**Rps5 (Small ribosomal subunit protein uS7) in Rattus norvegicus**

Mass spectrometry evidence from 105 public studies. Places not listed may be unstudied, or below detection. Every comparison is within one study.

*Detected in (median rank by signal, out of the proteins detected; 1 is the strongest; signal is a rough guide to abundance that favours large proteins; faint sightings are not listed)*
• RCS cells [rank 170 of 3400 (1 study)]
• oligodendrocyte precursor cells [rank 180 of 3400 (1 study)]
• submandibular gland [rank 210 of 4700 (1 study)]
• astrocytes [rank 150 of 2200 (2 studies, 120 to 180)]
• primary hepatocytes [rank 160 of 2200 (1 study)]
• NR8383 cells [rank 220 of 3700 (2 studies, 87 to 340)]
• C6 cells [rank 120 of 1100 (2 studies, 110 to 130)]
• R28 cells [rank 300 of 4200 (1 study)]
• cardiac fibroblasts [rank 240 of 2800 (1 study)]
• ovary [rank 230 of 2400 (1 study)]
• INS-1 cells [rank 350 of 5000 (1 study)]
• cultured neuronal cells [rank 400 of 6300 (1 study)]
• thymus [rank 340 of 3800 (1 study)]
• INS-1E cells [rank 480 of 6300 (2 studies, 300 to 660)]
• blood [rank 220 of 1400 (1 study)]
• Sertoli cells [rank 430 of 4400 (1 study)]
• bone marrow mesenchymal stromal cells [rank 560 of 7300 (1 study)]
• NR8383 macrophages [rank 280 of 1300 (1 study)]
• left ventricle [rank 600 of 5400 (1 study)]
• cardiomyocytes [rank 490 of 3500 (4 studies, 250 to 1400)]
• heart ventricle [rank 390 of 2100 (1 study)]
• testis [rank 460 of 3000 (4 studies, 240 to 810)]
• liver [rank 490 of 3300 (13 studies, middle half 420 to 620)]
• right atrium [rank 650 of 5700 (1 study)]
• ependymal cells [rank 290 of 1100 (1 study)]
• left atrium [rank 680 of 5600 (1 study)]
• kidney [rank 590 of 4000 (6 studies, 340 to 3700)]
• cerebral cortex [rank 600 of 3900 (1 study)]
• spermatocytes [rank 630 of 4300 (1 study)]
• spleen [rank 510 of 2600 (1 study)]
• nucleus accumbens [rank 810 of 5900 (2 studies, 630 to 980)]
• skeletal muscle [rank 530 of 2600 (2 studies, 230 to 840)]
• right ventricle [rank 590 of 3200 (2 studies, 570 to 620)]
• cochlea [rank 480 of 2000 (1 study)]
• spermatids [rank 700 of 4200 (1 study)]
• colon [rank 470 of 1800 (1 study)]
• plantaris muscle [rank 380 of 1100 (1 study)]
• PC12 cells [rank 680 of 3600 (3 studies, 220 to 780)]
• INS-1 832/13 cells [rank 670 of 3200 (1 study)]
• atrial cardiomyocytes [rank 790 of 4400 (1 study)]
• muscle [rank 460 of 1400 (1 study)]
• lung [rank 860 of 5100 (3 studies, 270 to 1100)]
• trigeminal ganglion [rank 870 of 4800 (1 study)]
• frontal cortex [rank 960 of 5800 (2 studies, 880 to 1000)]
• cortical neurons [rank 740 of 3300 (2 studies, 290 to 1200)]
• cardiomyocyte-neuron co-culture [rank 670 of 2500 (1 study)]
• liver microtissues [rank 400 of 880 (1 study)]
• spinal cord [rank 1000 of 4900 (3 studies, 880 to 1600)]
• periodontal ligament [rank 370 of 600 (1 study)]
• heart [rank 930 of 3200 (10 studies, middle half 690 to 1300)]
• skin [rank 470 of 780 (1 study)]
• kidney tubules [rank 1300 of 5900 (1 study)]
• brain [rank 930 of 2800 (7 studies, 570 to 1700)]
• hippocampus [rank 1100 of 4200 (10 studies, middle half 850 to 1500)]
• heart primordium [rank 1500 of 7200 (1 study)]
• neocortex [rank 1100 of 3300 (1 study)]
• neurointermediate lobe of pituitary [rank 1800 of 7400 (2 studies, 1500 to 2100)]
• medial prefrontal cortex [rank 1500 of 4500 (1 study)]
• lateral septum [rank 1400 of 3800 (1 study)]
• glomerulus [rank 1800 of 6200 (1 study)]
• medial amygdala [rank 1600 of 4500 (1 study)]
• prostate [rank 1600 of 3900 (1 study)]
• primitive heart tube [rank 2100 of 7100 (1 study)]
• biotube graft [rank 1100 of 1600 (1 study)]
• heart left ventricle [rank 1800 of 3300 (4 studies, 740 to 2100)]

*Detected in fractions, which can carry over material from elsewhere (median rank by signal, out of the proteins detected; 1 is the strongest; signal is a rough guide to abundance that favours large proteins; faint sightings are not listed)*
• liver, microsomes [rank 160 of 5400 (1 study)]
• INS-1E cells, membranes [rank 310 of 9300 (1 study)]
• L6 myoblasts, membranes [rank 300 of 6200 (1 study)]
• INS-1E cells, nucleus [rank 440 of 9300 (1 study)]
• brain, synaptic vesicles [rank 380 of 3200 (1 study)]
• forebrain, nucleus [rank 230 of 850 (1 study)]
• cultured neuronal cells, culture medium [rank 430 of 2900 (1 study)]
• INS-1E cells, cytoplasm [rank 800 of 6800 (1 study)]
• cultured neurons, membranes [rank 580 of 2300 (1 study)]
• hippocampus, synaptosomes [rank 560 of 2100 (1 study)]
• frontal cortex, synaptosomes [rank 1600 of 6700 (1 study)]

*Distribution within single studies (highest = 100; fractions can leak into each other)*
• liver 100, spleen 76, testis 52, kidney 47, down to brain 22
• liver 100, testis 67, kidney 57, brain 40
• fractions of INS-1E cells: nucleus 100, membranes 88, whole 83, cytoplasm 43

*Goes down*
• membrane-enriched fraction of rat L6 myoblast cell line differentiated into myotubes; 3 days of differentiation vs undifferentiated myoblasts: 1.3x (n=3)
• membrane-enriched fraction of rat L6 myoblast cell line differentiated into myotubes; 7-day myotubes vs undifferentiated myoblasts: 1.5x (n=3)
• precision-cut liver slices from adult Wistar rats cultured ex vivo; collagenase (24 h) vs untreated: 1.6x (n=3)
• precision-cut liver slices from adult Wistar rats cultured ex vivo; collagenase plus benzonase (24 h) vs untreated: 1.6x (n=3)

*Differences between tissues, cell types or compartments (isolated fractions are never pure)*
• Rattus norvegicus brain; synaptic vesicle fraction vs synaptosome fraction: 3.6x higher (n=3)
• Rattus norvegicus; brain vs liver: 2.4x lower (n=3)
• Rattus norvegicus INS-1E cells; cytoplasm vs total lysate: 2.6x lower (n=3)
• Rattus norvegicus; kidney vs liver: 1.8x lower (n=3)
• Rattus norvegicus; liver vs brain: 4.3x higher (n=8, technical repeats)
• Rattus norvegicus; skeletal muscle vs liver, both fresh frozen: 2.2x lower (n=4)
• Rattus norvegicus; testis vs liver, both fresh frozen: 1.7x lower (n=4)

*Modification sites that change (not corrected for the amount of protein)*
• T8 phosphorylation (P24050): rat cardiac cells in an in vitro model of myocardial hypertrophy and fibrosis; myocardial hypertrophy and fibrosis model vs control: 2.3x lower (n=3)